## Burkholderia cenocepacia cheD – Probable chemoreceptor glutamine deamidase CheD

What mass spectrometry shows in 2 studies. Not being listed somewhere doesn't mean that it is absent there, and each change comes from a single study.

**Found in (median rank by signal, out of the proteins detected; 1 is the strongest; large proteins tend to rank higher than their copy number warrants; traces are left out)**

- cultured cells [#740 of 3900 (1 study)]

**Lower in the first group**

- Burkholderia cenocepacia K56-2 whole cells grown in LB; pglL deletion vs wild type: quantified only in Wild type (n=5)
- Burkholderia cenocepacia K56-2 whole cells grown in LB; OGC deletion vs wild type: quantified only in Wild type (n=5)
- Burkholderia cenocepacia K56-2 whole cells grown in LB; pglL and OGC double deletion vs wild type: quantified only in Wild type (n=5)
- Burkholderia cenocepacia K56-2 cells; pglL deletion vs wild type: 2.5x (n=4)
- Burkholderia cenocepacia K56-2 cells; fliF deletion vs wild type: 2.8x (n=4)